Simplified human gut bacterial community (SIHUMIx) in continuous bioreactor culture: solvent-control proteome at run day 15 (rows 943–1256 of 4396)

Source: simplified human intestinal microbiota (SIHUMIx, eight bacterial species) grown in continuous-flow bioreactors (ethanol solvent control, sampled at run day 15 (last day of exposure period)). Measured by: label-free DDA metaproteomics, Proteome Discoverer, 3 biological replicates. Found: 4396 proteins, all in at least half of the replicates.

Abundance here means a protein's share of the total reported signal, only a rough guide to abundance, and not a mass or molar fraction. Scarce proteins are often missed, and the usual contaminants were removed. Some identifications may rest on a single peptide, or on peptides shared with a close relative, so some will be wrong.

Uncharacterized protein (BT_p548222) from Bacteroides thetaiotaomicron: 0.016%; 3-isopropylmalate dehydrogenase OS (A0A6P1Z8Q0): 0.016%; UDP-glucose 6-dehydrogenase OS (BT_0829) from Bacteroides thetaiotaomicron: 0.016%; Putative periplasmic protein OS (BT_4676) from Bacteroides thetaiotaomicron: 0.016%; Neuraminidase OS (BT_3686) from Bacteroides thetaiotaomicron: 0.016%; Alpha-1,4 glucan phosphorylase OS (CLP_3898) from Clostridium butyricum: 0.016%; Large ribosomal subunit protein uL29 (rpmC) from Bacteroides thetaiotaomicron: 0.016%; Metallopeptidase family M24, putative Xaa-Pro dipeptidase OS (BT_1974) from Bacteroides thetaiotaomicron: 0.016%; HYDIN/VesB/CFA65-like Ig-like domain-containing protein (BT_4048) from Bacteroides thetaiotaomicron: 0.016%; Biotin carboxylase OS (BT_1449) from Bacteroides thetaiotaomicron: 0.016%; OMP_b-brl domain-containing protein OS (BT_0227) from Bacteroides thetaiotaomicron: 0.016%; Ribosomal RNA small subunit methyltransferase G (rsmG) from Bacteroides thetaiotaomicron: 0.016%; HIT family protein OS (BT_2566) from Bacteroides thetaiotaomicron: 0.016%.
DNA repair protein RecN OS (BT_1361) from Bacteroides thetaiotaomicron: 0.016%; Putative AraC-family regulatory protein OS (BT_3974) from Bacteroides thetaiotaomicron: 0.016%; Fructose-1,6-bisphosphatase class 3 (fbp) from Bacteroides thetaiotaomicron: 0.016%; PSP1 C-terminal domain-containing protein OS (BT_3819) from Bacteroides thetaiotaomicron: 0.016%; Concanavalin A-like lectin/glucanase OS (BT_1037) from Bacteroides thetaiotaomicron: 0.016%; Glucose-1-phosphate thymidylyltransferase OS (BT_2017) from Bacteroides thetaiotaomicron: 0.016%; UDP-N-acetylmuramoyl-L-alanyl-D-glutamate--2,6-diaminopimelate ligase (murE) from Bacteroides thetaiotaomicron: 0.016%; Concanavalin A-like lectin/glucanase OS (BT_3791) from Bacteroides thetaiotaomicron: 0.016%; Histidine ammonia-lyase OS (BT_2690) from Bacteroides thetaiotaomicron: 0.016%; Electron transfer flavoprotein domain protein OS (ANACAC_00252) from Anaerostipes caccae: 0.016%; Endo-1,4-beta-xylanase D OS (BT_3675) from Bacteroides thetaiotaomicron: 0.016%; AICARFT/IMPCHase bienzyme OS (ANACAC_02685) from Anaerostipes caccae: 0.016%; Beta-mannosidase OS (BT_0458) from Bacteroides thetaiotaomicron: 0.016%.
Alpha-L-arabinofuranosidase OS (BT_0348) from Bacteroides thetaiotaomicron: 0.016%; DUF1016 domain-containing protein (BT_4519) from Bacteroides thetaiotaomicron: 0.016%; Protein translocase subunit SecY OS (secY) from Bacteroides thetaiotaomicron: 0.016%; V-type ATP synthase subunit I OS (BT_1296) from Bacteroides thetaiotaomicron: 0.016%; Mannose-1-phosphate guanylyltransferase OS (BT_0558) from Bacteroides thetaiotaomicron: 0.016%; Large ribosomal subunit protein uL1 (rplA) from Escherichia coli: 0.016%; Glutamate synthase (NADPH), homotetrameric OS (gltA) from Anaerostipes caccae: 0.016%; GH115_C domain-containing protein OS (BT_2958) from Bacteroides thetaiotaomicron: 0.016%; Pyruvate, phosphate dikinase OS (ppdK) from Clostridium butyricum: 0.015%; Large ribosomal subunit protein uL4 (rplD) from Escherichia coli: 0.015%; Small ribosomal subunit protein uS5 (rpsE) from Escherichia coli: 0.015%; Protease IV OS (BT_1879) from Bacteroides thetaiotaomicron: 0.015%; DUF262 domain-containing protein (BT_4516) from Bacteroides thetaiotaomicron: 0.015%.
Glycogen synthase OS (glgA) from Clostridium butyricum: 0.015%; AIR synthase OS (BT_4211) from Bacteroides thetaiotaomicron: 0.015%; Putative sugar epimerase/aldolase OS (BT_0353) from Bacteroides thetaiotaomicron: 0.015%; Biotin biosynthesis bifunctional protein BioAB (bioB) from Bacteroides thetaiotaomicron: 0.015%; Ion-translocating oxidoreductase complex subunit C OS (rnfC) from Bacteroides thetaiotaomicron: 0.015%; 50S ribosomal protein L5 OS (rplE) from Clostridium butyricum: 0.015%; Peptidoglycan-associated lipoprotein (pal) from Escherichia coli: 0.015%; 1,4-dihydroxy-2-naphthoyl-CoA synthase OS (menB) from Bacteroides thetaiotaomicron: 0.015%; Abasic site processing protein OS (BT_1218) from Bacteroides thetaiotaomicron: 0.015%; Histidine biosynthesis bifunctional protein HisIE (hisI) from Bacteroides thetaiotaomicron: 0.015%; 50S ribosomal protein L2 OS (rplB) from Clostridium butyricum: 0.015%; ChAin a, yterd143ndgala-rha OS (CLP_1718) from Clostridium butyricum: 0.015%; Uncharacterized protein (BT_4171) from Bacteroides thetaiotaomicron: 0.015%.
Transcriptional regulator OS (BT_3756) from Bacteroides thetaiotaomicron: 0.015%; 30S ribosomal protein S8 OS (A0A6P1Z2P5): 0.015%; DNA-directed RNA polymerase subunit beta' (rpoC) from Escherichia coli: 0.015%; Glycosyl hydrolase family 3 N-terminal domain protein OS (CLORAM_02385) from Thomasclavelia ramosa: 0.015%; Alpha-1,3-galactosidase B (glaB) from Bacteroides thetaiotaomicron: 0.015%; Putative metallo-beta-lactamase OS (BT_1146) from Bacteroides thetaiotaomicron: 0.015%; DUF4361 domain-containing protein (BT_2624) from Bacteroides thetaiotaomicron: 0.015%; ATPase, ParA family OS (BT_4002) from Bacteroides thetaiotaomicron: 0.015%; ABC transporter, ATP-binding protein OS (BT_3386) from Bacteroides thetaiotaomicron: 0.015%; L-asparaginase 2 (ansB) from Escherichia coli: 0.015%; UDP-N-acetylmuramoylalanine--D-glutamate ligase (murD) from Bacteroides thetaiotaomicron: 0.015%; 4-carboxymuconolactone decarboxylase OS (BT_1393) from Bacteroides thetaiotaomicron: 0.015%; Putative acetyltransferase OS (BT_1258) from Bacteroides thetaiotaomicron: 0.015%.
Chaperone protein ClpB (clpB) from Escherichia coli: 0.015%; DUF4627 domain-containing protein OS (BT_4411) from Bacteroides thetaiotaomicron: 0.015%; DUF262 domain-containing protein (BT_4537) from Bacteroides thetaiotaomicron: 0.015%; ABC transporter permease OS (BT_3406) from Bacteroides thetaiotaomicron: 0.015%; Putative sulfatase OS (BT_1853) from Bacteroides thetaiotaomicron: 0.015%; Putative K+ uptake system protein OS (BT_4666) from Bacteroides thetaiotaomicron: 0.015%; Putative hydrogenase OS (BT_3472) from Bacteroides thetaiotaomicron: 0.015%; Uroporphyrinogen-III synthase HemD, putative OS (BT_3226) from Bacteroides thetaiotaomicron: 0.015%; DUF4430 domain-containing protein OS (A0A6P1Z324): 0.015%; Glycoside hydrolase family 29 OS (BT_4713) from Bacteroides thetaiotaomicron: 0.015%; DUF3127 domain-containing protein (BT_1365) from Bacteroides thetaiotaomicron: 0.015%; DNA topoisomerase (ATP-hydrolyzing) OS (BT_3033) from Bacteroides thetaiotaomicron: 0.015%; Trigger factor (tig) from Escherichia coli: 0.015%.
Peptide chain release factor RF-2 OS (BT_3552) from Bacteroides thetaiotaomicron: 0.015%; Putative RNA binding protein with S1 RNA-binding domain OS (BT_1238) from Bacteroides thetaiotaomicron: 0.015%; Phosphoglycerate kinase (pgk) from Escherichia coli: 0.015%; Galactose/methyl galactoside import ATP-binding protein MglA OS (A0A6P1Z6Z0): 0.015%; Glucose-1-phosphate cytidylyltransferase OS (BT_1351) from Bacteroides thetaiotaomicron: 0.014%; O-GlcNAcase BT_4395 (BT_4395) from Bacteroides thetaiotaomicron: 0.014%; Iron-containing alcohol dehydrogenase OS (BT_0535) from Bacteroides thetaiotaomicron: 0.014%; Pectate lyase OS (BT_4119) from Bacteroides thetaiotaomicron: 0.014%; Phosphate propanoyltransferase OS (A0A6P1YZT1): 0.014%; D-tagatose-1,6-bisphosphate aldolase subunit GatY (gatY) from Escherichia coli: 0.014%; Endopeptidase La OS (BT_0836) from Bacteroides thetaiotaomicron: 0.014%; SusC homolog OS (BT_2820) from Bacteroides thetaiotaomicron: 0.014%; Galactose-binding-like protein OS (BT_0266) from Bacteroides thetaiotaomicron: 0.014%.
SusC homolog OS (BT_0483) from Bacteroides thetaiotaomicron: 0.014%; Cold shock-like protein CspE (cspE) from Escherichia coli: 0.014%; FAD-dependent oxidoreductase OS (A0A6P1Z869): 0.014%; Small ribosomal subunit protein bS1 (rpsA) from Escherichia coli: 0.014%; Fructose-bisphosphate aldolase class I OS (A0A6P1YVZ2): 0.014%; Putative multidrug resistance protein OS (BT_3904) from Bacteroides thetaiotaomicron: 0.014%; Dihydroorotase (DHOase) OS (BT_0250) from Bacteroides thetaiotaomicron: 0.014%; Fe-S cluster assembly protein SufD (BT_3408) from Bacteroides thetaiotaomicron: 0.014%; Membrane-bound lytic murein transglycosylase D presursor OS (BT_3999) from Bacteroides thetaiotaomicron: 0.014%; Putative outer membrane protein OS (BT_1162) from Bacteroides thetaiotaomicron: 0.014%; Tricorn protease homolog OS (BT_1408) from Bacteroides thetaiotaomicron: 0.014%; Transaldolase B (talB) from Escherichia coli: 0.014%; Large ribosomal subunit protein uL3 (rplC) from Escherichia coli: 0.014%.
30S ribosomal protein S10 OS (rpsJ) from Thomasclavelia ramosa: 0.014%; 30S ribosomal protein S7 OS (A0A6P1Z0V9): 0.014%; Plasmid pRiA4b Orf3-like domain-containing protein (BT_4204) from Bacteroides thetaiotaomicron: 0.014%; DNA-directed RNA polymerase subunit beta OS (A0A6P1Z5F1): 0.014%; 3-isopropylmalate dehydratase large subunit (leuC) from Bacteroides thetaiotaomicron: 0.014%; Putative secreted sulfatase OS (BT_1624) from Bacteroides thetaiotaomicron: 0.014%; SusD homolog OS (BT_3789) from Bacteroides thetaiotaomicron: 0.014%; D-alanine--D-alanine ligase (ddl) from Bacteroides thetaiotaomicron: 0.014%; Beta-galactosidase OS (A0A6P1Z7U9): 0.014%; Acetyl esterase (Acetylxylosidase) OS (BT_0152) from Bacteroides thetaiotaomicron: 0.014%; Putative zinc protease OS (BT_4320) from Bacteroides thetaiotaomicron: 0.014%; Signal recognition particle receptor FtsY OS (ftsY) from Bacteroides thetaiotaomicron: 0.014%; START-like domain-containing protein (BT_2418) from Bacteroides thetaiotaomicron: 0.014%.
Transcriptional regulator OS (BT_2783) from Bacteroides thetaiotaomicron: 0.014%; Pectinesterase OS (BT_4110) from Bacteroides thetaiotaomicron: 0.014%; Putative aminoglycoside phosphotransferase OS (BT_1634) from Bacteroides thetaiotaomicron: 0.014%; Putative mRNA-binding protein OS (BT_0730) from Bacteroides thetaiotaomicron: 0.014%; Oxaloacetate decarboxylase beta chain OS (BT_1689) from Bacteroides thetaiotaomicron: 0.014%; Translation initiation factor IF-2 (infB) from Escherichia coli: 0.014%; Alpha-L-rhamnosidase OS (BT_2523) from Bacteroides thetaiotaomicron: 0.014%; DNA-directed RNA polymerase subunit alpha (rpoA) from Escherichia coli: 0.014%; Outer membrane protein beta-barrel domain-containing protein (BT_3223) from Bacteroides thetaiotaomicron: 0.014%; Large ribosomal subunit protein uL15 (rplO) from Escherichia coli: 0.014%; Elongation factor G (fusA) from Escherichia coli: 0.014%; Putative haloacid dehalogenase-like hydrolase OS (BT_2542) from Bacteroides thetaiotaomicron: 0.014%; YicC-like family protein OS (BT_2008) from Bacteroides thetaiotaomicron: 0.014%.
Uncharacterized protein OS (A0A6P1ZC56): 0.014%; Putative cell surface protein OS (BT_1488) from Bacteroides thetaiotaomicron: 0.014%; Peptidyl-prolyl cis-trans isomerase OS (BT_3612) from Bacteroides thetaiotaomicron: 0.014%; Putative TetR transcriptional regulator OS (BT_2689) from Bacteroides thetaiotaomicron: 0.014%; Substrate import-associated zinc metallohydrolase lipoprotein (BT_3242) from Bacteroides thetaiotaomicron: 0.013%; Beta-N-acetylhexosaminidase OS (BT_4337) from Bacteroides thetaiotaomicron: 0.013%; DNA-binding protein HU OS (hup) from Anaerostipes caccae: 0.013%; Phosphoribosylaminoimidazole-succinocarboxamide synthase OS (A0A6P1Z345): 0.013%; UvrABC system protein B (uvrB) from Bacteroides thetaiotaomicron: 0.013%; Putative polysaccharide deacetylase OS (BT_3387) from Bacteroides thetaiotaomicron: 0.013%; Lactoylglutathione lyase OS (BT_1580) from Bacteroides thetaiotaomicron: 0.013%; DNA polymerase III subunit gamma/tau OS (dnaX) from Bacteroides thetaiotaomicron: 0.013%; Formyltetrahydrofolate deformylase OS (purU) from Bacteroides thetaiotaomicron: 0.013%.
50S ribosomal protein L7/L12 OS (rplL) from Thomasclavelia ramosa: 0.013%; Phosphocarrier, HPr family OS (ANACAC_03720) from Anaerostipes caccae: 0.013%; FAD-dependent oxidoreductase OS (CLORAM_00882) from Thomasclavelia ramosa: 0.013%; Diaminopimelate decarboxylase (lysA) from Bacteroides thetaiotaomicron: 0.013%; DUF4251 domain-containing protein (BT_1200) from Bacteroides thetaiotaomicron: 0.013%; Nitroreductase OS (BT_3392) from Bacteroides thetaiotaomicron: 0.013%; Iron-sulfur cluster carrier protein OS (BT_3895) from Bacteroides thetaiotaomicron: 0.013%; CspC (CLP_3298) from Clostridium butyricum: 0.013%; Putative NADH dehydrogenase OS (BT_1537) from Bacteroides thetaiotaomicron: 0.013%; Ribosomal protein uS12 methylthiotransferase RimO (rimO) from Bacteroides thetaiotaomicron: 0.013%; Large ribosomal subunit protein bL32 (rpmF) from Bacteroides thetaiotaomicron: 0.013%; DUF3244 domain-containing protein (BT_3571) from Bacteroides thetaiotaomicron: 0.013%; Carbohydrate ABC transporter substrate-binding protein OS (A0A6P1Z4J7): 0.013%.
DUF4987 domain-containing protein OS (BT_3243) from Bacteroides thetaiotaomicron: 0.013%; Methionyl-tRNA formyltransferase (fmt) from Bacteroides thetaiotaomicron: 0.013%; Putative peroxidase family protein OS (BT_1219) from Bacteroides thetaiotaomicron: 0.013%; Amidase, hydantoinase/carbamoylase family OS (ANACAC_02958) from Anaerostipes caccae: 0.013%; ATP-dependent 6-phosphofructokinase isozyme 1 (pfkA) from Escherichia coli: 0.013%; Peptide chain release factor 3 OS (prfC) from Bacteroides thetaiotaomicron: 0.013%; Chaperone protein DnaK OS (dnaK) from Thomasclavelia ramosa: 0.013%; Signal peptidase I OS (BT_3319) from Bacteroides thetaiotaomicron: 0.013%; AAA-ATPase_like domain-containing protein OS (BT_3637) from Bacteroides thetaiotaomicron: 0.013%; DUF541 domain-containing protein (BT_1425) from Bacteroides thetaiotaomicron: 0.013%; 50S ribosomal protein L27 OS (A0A6P1YZT2): 0.013%; DNA Pol III Epsilon Chain OS (BT_1363) from Bacteroides thetaiotaomicron: 0.013%; 30S ribosomal protein S5 OS (A0A6P1Z5G7): 0.013%.
Lipoprotein OS (BT_0817) from Bacteroides thetaiotaomicron: 0.013%; Rhamnulokinase (rhaB) from Bacteroides thetaiotaomicron: 0.013%; LemA protein OS (BT_1198) from Bacteroides thetaiotaomicron: 0.013%; ABC transporter ATP-binding protein OS (BT_1242) from Bacteroides thetaiotaomicron: 0.013%; Large ribosomal subunit protein bL9 (rplI) from Escherichia coli: 0.013%; V-type ATP synthase subunit D OS (BT_1297) from Bacteroides thetaiotaomicron: 0.013%; Uridine kinase OS (udk) from Bacteroides thetaiotaomicron: 0.013%; Quinolinate synthase A OS (nadA) from Bacteroides thetaiotaomicron: 0.013%; SusC homolog OS (BT_1029) from Bacteroides thetaiotaomicron: 0.013%; Aldose 1-epimerase family protein OS (BT_1764) from Bacteroides thetaiotaomicron: 0.013%; Shikimate 5-dehydrogenase OS (BT_4215) from Bacteroides thetaiotaomicron: 0.013%; NADP(H) oxidoreductase OS (BT_0673) from Bacteroides thetaiotaomicron: 0.013%; Phosphoribosylformylglycinamidine cyclo-ligase OS (A0A6P1YXZ6): 0.013%.
Putative polysaccharide deacetylase OS (BT_0242) from Bacteroides thetaiotaomicron: 0.013%; LPXTG cell wall anchor domain-containing protein OS (A0A6P1ZBC4): 0.013%; Transcriptional regulator OS (BT_4375) from Bacteroides thetaiotaomicron: 0.012%; dTDP-4-dehydrorhamnose 3,5-epimerase OS (BT_0828) from Bacteroides thetaiotaomicron: 0.012%; Carboxypeptidase-like regulatory domain-containing protein (BT_1204) from Bacteroides thetaiotaomicron: 0.012%; Ribulose-phosphate 3-epimerase OS (rpe) from Bacteroides thetaiotaomicron: 0.012%; Uncharacterized protein (BT_2695) from Bacteroides thetaiotaomicron: 0.012%; Putative ABC transporter ATP-binding protein OS (BT_2035) from Bacteroides thetaiotaomicron: 0.012%; Pyrophosphate--fructose 6-phosphate 1-phosphotransferase OS (A0A6P1Z6E0): 0.012%; Amidophosphoribosyltransferase OS (BT_4582) from Bacteroides thetaiotaomicron: 0.012%; Omp85 domain-containing protein OS (BT_0814) from Bacteroides thetaiotaomicron: 0.012%; UDP-N-acetylmuramoyl-tripeptide--D-alanyl-D-alanine ligase OS (murF) from Bacteroides thetaiotaomicron: 0.012%; Indolepyruvate oxidoreductase subunit iorB OS (BT_0429) from Bacteroides thetaiotaomicron: 0.012%.
50S ribosomal protein L6 OS (A0A6P1Z2Z3): 0.012%; Putative bacterioferritin co-migratory protein OS (BT_4611) from Bacteroides thetaiotaomicron: 0.012%; Gly-zipper_Omp domain-containing protein OS (BT_0658) from Bacteroides thetaiotaomicron: 0.012%; ATP synthase epsilon chain OS (BT_0712) from Bacteroides thetaiotaomicron: 0.012%; Putative transport protein OS (BT_2389) from Bacteroides thetaiotaomicron: 0.012%; tRNA/rRNA methyltransferase OS (BT_1360) from Bacteroides thetaiotaomicron: 0.012%; OMP_b-brl domain-containing protein OS (BT_1740) from Bacteroides thetaiotaomicron: 0.012%; Type I restriction enzyme R Protein OS (BT_4535) from Bacteroides thetaiotaomicron: 0.012%; ABC transporter ATP-binding protein OS (BT_3837) from Bacteroides thetaiotaomicron: 0.012%; NAD-dependent protein deacylase (cobB) from Bacteroides thetaiotaomicron: 0.012%; AAA-ATPase_like domain-containing protein OS (BT_1484) from Bacteroides thetaiotaomicron: 0.012%; DUF5125 domain-containing protein (BT_3313) from Bacteroides thetaiotaomicron: 0.012%; Putative alpha-1,6-mannanase OS (BT_2623) from Bacteroides thetaiotaomicron: 0.012%.
Alpha-L-fucosidase OS (BT_1842) from Bacteroides thetaiotaomicron: 0.012%; Putative patatin-like phospholipase OS (BT_0303) from Bacteroides thetaiotaomicron: 0.012%; Site-specific DNA-methyltransferase (adenine-specific) OS (BT_4538) from Bacteroides thetaiotaomicron: 0.012%; 3-dehydroquinate synthase OS (BT_3975) from Bacteroides thetaiotaomicron: 0.012%; Class II fructose-1,6-bisphosphate aldolase OS (fba) from Thomasclavelia ramosa: 0.012%; Carbamoyl-phosphate synthase small chain OS (carA) from Bacteroides thetaiotaomicron: 0.012%; Aminopeptidase OS (BT_1161) from Bacteroides thetaiotaomicron: 0.012%; ATP synthase subunit alpha (atpA) from Escherichia coli: 0.012%; ATP-dependent RNA helicase OS (BT_3303) from Bacteroides thetaiotaomicron: 0.012%; Dihydrodipicolinate reductase OS (BT_3320) from Bacteroides thetaiotaomicron: 0.012%; Putative alpha-1,2-mannosidase OS (BT_2629) from Bacteroides thetaiotaomicron: 0.012%; Putative endothelin-converting enzyme OS (BT_3810) from Bacteroides thetaiotaomicron: 0.012%; Putative DNA polymerase III, delta subunit OS (BT_3820) from Bacteroides thetaiotaomicron: 0.012%.
tRNA-2-methylthio-N(6)-dimethylallyladenosine synthase (miaB) from Bacteroides thetaiotaomicron: 0.012%; 30S ribosomal protein S10 OS (rpsJ) from Anaerostipes caccae: 0.012%; Putative cytidylate kinase OS (BT_2093) from Bacteroides thetaiotaomicron: 0.012%; GTPase Era (era) from Bacteroides thetaiotaomicron: 0.012%; 30S ribosomal protein S2 OS (A0A6P1YXA6): 0.012%; Elongation factor Ts (tsf) from Escherichia coli: 0.012%; Putative alpha-1,2-mannosidase OS (BT_3990) from Bacteroides thetaiotaomicron: 0.012%; DUF2807 domain-containing protein OS (BT_1534) from Bacteroides thetaiotaomicron: 0.012%; Transmembrane protein (BT_3572) from Bacteroides thetaiotaomicron: 0.012%; Chorismate mutase/prephenate dehydratase (TyrA) OS (BT_3933) from Bacteroides thetaiotaomicron: 0.012%; Small ribosomal subunit protein uS3 (rpsC) from Escherichia coli: 0.012%; ABM domain-containing protein OS (BT_1428) from Bacteroides thetaiotaomicron: 0.012%; DUF2007 domain-containing protein OS (BT_3721) from Bacteroides thetaiotaomicron: 0.012%.
Alanine dehydrogenase OS (BT_1554) from Bacteroides thetaiotaomicron: 0.012%; TPR domain-containing protein OS (BT_3937) from Bacteroides thetaiotaomicron: 0.012%; Gfo/Idh/MocA family oxidoreductase OS (A0A6P1YYD8): 0.012%; Large ribosomal subunit protein uL13 (rplM) from Escherichia coli: 0.011%; Elongation factor 4 (lepA) from Bacteroides thetaiotaomicron: 0.011%; Beta-galactosidase OS (A0A6P1Z235): 0.011%; Glutamate formimidoyltransferase OS (A0A6P1YYM3): 0.011%; Two-component system sensor histidine kinase OS (BT_2166) from Bacteroides thetaiotaomicron: 0.011%; Large-conductance mechanosensitive channel (mscL) from Bacteroides thetaiotaomicron: 0.011%; Alpha-glucosidase OS (A0A6P1Z0W4): 0.011%; Ketol-acid reductoisomerase (NADP(+)) OS (ilvC) from Anaerostipes caccae: 0.011%; 60 kDa chaperonin OS (groL) from Anaerostipes caccae: 0.011%; 50S ribosomal protein L14 OS (A0A6P1Z744): 0.011%.
Isochorismate synthase OS (BT_4700) from Bacteroides thetaiotaomicron: 0.011%; Carboxy-terminal processing protease OS (BT_2798) from Bacteroides thetaiotaomicron: 0.011%; Putative transcriptional regulator OS (BT_1358) from Bacteroides thetaiotaomicron: 0.011%; Transcriptional regulator (LacI family) OS (BT_0824) from Bacteroides thetaiotaomicron: 0.011%; Uncharacterized protein OS (A0A6P1YZU8): 0.011%; Coagulation factor 5/8 type, C-terminal OS (BT_1036) from Bacteroides thetaiotaomicron: 0.011%; Peptide deformylase (def) from Bacteroides thetaiotaomicron: 0.011%; Glyceraldehyde-3-phosphate dehydrogenase OS (gap) from Thomasclavelia ramosa: 0.011%; 30S ribosomal protein S9 OS (A0A6P1Z0A5): 0.011%; Adenylosuccinate synthetase (purA) from Escherichia coli: 0.011%; PCMD domain-containing protein OS (BT_0417) from Bacteroides thetaiotaomicron: 0.011%; Glutamate formimidoyltransferase OS (BT_2693) from Bacteroides thetaiotaomicron: 0.011%; Probable two-component system response regulator OS (BT_0750) from Bacteroides thetaiotaomicron: 0.011%.
Histidine ammonia-lyase OS (A0A6P1YZ80): 0.011%; Two-component system response regulator OS (BT_2034) from Bacteroides thetaiotaomicron: 0.011%; Outer membrane protein (BT_3325) from Bacteroides thetaiotaomicron: 0.011%; HTH cro/C1-type domain-containing protein OS (BT_2361) from Bacteroides thetaiotaomicron: 0.011%; Xylulose kinase (Xylulokinase) OS (BT_0792) from Bacteroides thetaiotaomicron: 0.011%; Two-component system response regulator OS (BT_1529) from Bacteroides thetaiotaomicron: 0.011%; Glycoside hydrolase family 125 protein (BT_3781) from Bacteroides thetaiotaomicron: 0.011%; Putative tRNA/rRNA methyltransferase OS (BT_0811) from Bacteroides thetaiotaomicron: 0.011%; Tyrosine phenol-lyase OS (BT_1492) from Bacteroides thetaiotaomicron: 0.011%; Glutamate synthase (NADPH), homotetrameric OS (gltA) from Clostridium butyricum: 0.011%; Phosphoenolpyruvate-protein phosphotransferase OS (ptsP) from Anaerostipes caccae: 0.011%; Dihydrothymine dehydrogenase OS (ANACAC_02954) from Anaerostipes caccae: 0.011%; Acetate kinase OS (A0A6P1YV47): 0.011%.
30S ribosomal protein S3 OS (A0A6P1Z351): 0.011%; 30S ribosomal protein S6 OS (A0A6P1Z618): 0.011%; Acetyl-CoA C-acetyltransferase OS (CLP_3728) from Clostridium butyricum: 0.011%; Transcription regulator, CRP family OS (BT_4300) from Bacteroides thetaiotaomicron: 0.011%; Putative hydrogenase OS (BT_1834) from Bacteroides thetaiotaomicron: 0.011%; N-acetyltransferase (BT_3032) from Bacteroides thetaiotaomicron: 0.011%; CoA-acylating methylmalonate-semialdehyde dehydrogenase OS (A0A6P1YYS8): 0.011%; DUF1735 domain-containing protein (BT_4245) from Bacteroides thetaiotaomicron: 0.011%; Glutamine synthetase OS (BT_4339) from Bacteroides thetaiotaomicron: 0.011%; P-type Ca(2+) transporter OS (BT_2541) from Bacteroides thetaiotaomicron: 0.011%; Alpha-mannosidase OS (A0A6P1Z5B9): 0.011%; ATP-dependent 6-phosphofructokinase 3 (pfkA3) from Bacteroides thetaiotaomicron: 0.011%; N-acetyltransferase domain-containing protein OS (BT_4494) from Bacteroides thetaiotaomicron: 0.011%.
50S ribosomal protein L10 OS (A0A6P1Z155): 0.011%; Alpha-mannosidase OS (BT_3774) from Bacteroides thetaiotaomicron: 0.011%; Putative UDP-N-acetylglucosamine 2-epimerase OS (BT_1203) from Bacteroides thetaiotaomicron: 0.011%; tRNA (guanine-N(7)-)-methyltransferase (trmB) from Bacteroides thetaiotaomicron: 0.011%; Rubrerythrin OS (ANACAC_02855) from Anaerostipes caccae: 0.011%; AAA-ATPase_like domain-containing protein OS (BT_4046) from Bacteroides thetaiotaomicron: 0.011%; Glutamate synthase, small subunit OS (BT_0552) from Bacteroides thetaiotaomicron: 0.011%; Histidinol dehydrogenase (hisD) from Bacteroides thetaiotaomicron: 0.011%; Oxidoreductase OS (BT_3734) from Bacteroides thetaiotaomicron: 0.011%; Choloylglycine hydrolase OS (BT_2086) from Bacteroides thetaiotaomicron: 0.011%; Fe3+ ABC transporter, periplasmic iron-binding protein OS (BT_1952) from Bacteroides thetaiotaomicron: 0.011%; Pyruvate dehydrogenase E1 component (aceE) from Escherichia coli: 0.011%; Putative pyridine nucleotide-disulfide oxidoreductase OS (BT_1542) from Bacteroides thetaiotaomicron: 0.011%.
Acyl carrier protein (acpP) from Escherichia coli: 0.011%; Putative acylhydrolase OS (BT_0569) from Bacteroides thetaiotaomicron: 0.011%; Phospho-sugar mutase OS (A0A6P1Z6N2): 0.011%; Glucosamine-6-phosphate deaminase OS (nagB) from Thomasclavelia ramosa: 0.011%; Alpha-amylase OS (CLP_0027) from Clostridium butyricum: 0.011%; Deoxyuridine 5'-triphosphate nucleotidohydrolase (dut) from Bacteroides thetaiotaomicron: 0.011%; 4Fe-4S ferredoxin OS (A0A6P1ZAC5): 0.01%; Proline--tRNA ligase (proS) from Escherichia coli: 0.01%; dGTP triphosphohydrolase OS (BT_3460) from Bacteroides thetaiotaomicron: 0.01%; Pyridine nucleotide-disulfide oxidoreductase OS (ANACAC_02953) from Anaerostipes caccae: 0.01%; SusD homolog OS (BT_2821) from Bacteroides thetaiotaomicron: 0.01%; Peptidase OS (BT_0149) from Bacteroides thetaiotaomicron: 0.01%; Putative Na+-dependent phosphate transporter OS (BT_2528) from Bacteroides thetaiotaomicron: 0.01%.
Exodeoxyribonuclease III OS (BT_0630) from Bacteroides thetaiotaomicron: 0.01%; Neuramindase-like protein OS (BT_2751) from Bacteroides thetaiotaomicron: 0.01%.